**BP1470 – Iron-sulfur binding protein, Bordetella pertussis [Q7VY84]**

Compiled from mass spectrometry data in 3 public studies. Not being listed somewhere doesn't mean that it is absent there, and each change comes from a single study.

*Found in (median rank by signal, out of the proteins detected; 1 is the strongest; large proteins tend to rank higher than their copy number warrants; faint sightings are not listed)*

* cultured cells: no. 980 of 1500 (3 studies, 680 to 1100)

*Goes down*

* JN1 rplN 5'-UTR mutant vs wild type [Bordetella pertussis Tohama I bacterial cells grown in Stainer-Scholte medium]: 2.7-fold (n=3)
* 50 mM MgSO4 modulating conditions vs non-modulating conditions, in wild type [Bordetella pertussis Tohama I cells grown in Stainer-Scholte medium]: 1.6-fold (n=5)